== Plasma metabolites and phospholipids in untreated Wilson disease compared with healthy controls (HILIC positive-ion mode) ==

Wilson disease is an inherited disorder of copper handling, caused by loss of the copper-transporting ATPase ATP7B, in which copper builds up in the liver and brain and produces hepatic and neuropsychiatric illness. Fasting plasma was collected at diagnosis, before any treatment, from patients with hepatic, neurologic or pre-clinical presentations and from healthy adults matched for age, sex and BMI. The samples were profiled by hydrophilic interaction chromatography–mass spectrometry aimed at choline, amino acids, carnitines and phospholipids.

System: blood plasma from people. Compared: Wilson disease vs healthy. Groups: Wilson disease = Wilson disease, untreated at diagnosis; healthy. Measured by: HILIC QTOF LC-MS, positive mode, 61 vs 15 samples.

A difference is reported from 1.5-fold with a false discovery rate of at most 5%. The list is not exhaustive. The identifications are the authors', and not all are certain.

Of 107 compounds compared, 11 were higher and 10 lower in “Wilson disease” than in “healthy”.

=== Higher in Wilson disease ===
Choline	3.8×, 61/61 agree
Glycocholic acid	2.5×, 51/61 agree
5-Aminovaleric acid	2.2×, 46/61 agree
Phenylalanine	2.1×, 61/61 agree
2-Amino-1-phenylethanol	2.1×, 61/61 agree
Ornithine	2×, 61/61 agree
PC 14:0_18:0	1.8×, 59/61 agree
N-epsilon-Methyllysine	1.7×, 52/61 agree
PC 18:1_14:0	1.7×, 56/61 agree
Histidine	1.7×, 59/61 agree
Glycoursodeoxycholic acid	1.5×, 49/61 agree

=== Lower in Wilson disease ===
PS 18:0_20:4	3.7×, 53/61 agree
PC O-16:0/22:6	2.8×, 45/61 agree
CAR 12:0	2.7×, 48/61 agree
Hippuric acid	2.5×, 50/61 agree
CAR 16:0	2.2×, 45/61 agree
LPC 15:0	2.2×, 58/61 agree
LPC 14:0	2×, 54/61 agree
PC 18:3_18:3	1.9×, 59/61 agree
CAR 10:0	1.9×, 50/61 agree
S1P	1.7×, 54/61 agree

Choline shows the largest rise, together with higher phenylalanine, histidine and ornithine, which are precursors of neurotransmitters or intermediates of nitrogen metabolism. Several acylcarnitines (CAR 10:0, 12:0, 16:0) and sphingosine-1-phosphate are lower. Many of the other decreases are food-derived compounds, such as theobromine, theophylline, trigonelline, piperine, hippuric acid and beta-cryptoxanthin, so they probably reflect differences in diet (for example less chocolate or coffee) rather than the disease process itself.